Pseudomonas aeruginosa PA2699, Amidohydrolase 3 domain-containing protein

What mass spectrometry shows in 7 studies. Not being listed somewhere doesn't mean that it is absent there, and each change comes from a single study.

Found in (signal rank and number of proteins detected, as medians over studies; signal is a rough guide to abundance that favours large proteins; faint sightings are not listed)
* cultured cells	no. 1300 of 2800 (7 studies, 500 to 1700)

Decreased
* oxaborole-resistant mutant 10 vs wild type — Pseudomonas aeruginosa cultured in LB medium to early stationary phase — 2.1x (n=4)
* oxaborole-resistant mutant 11 vs wild type — Pseudomonas aeruginosa cultured in LB medium to early stationary phase — 1.6x (n=4)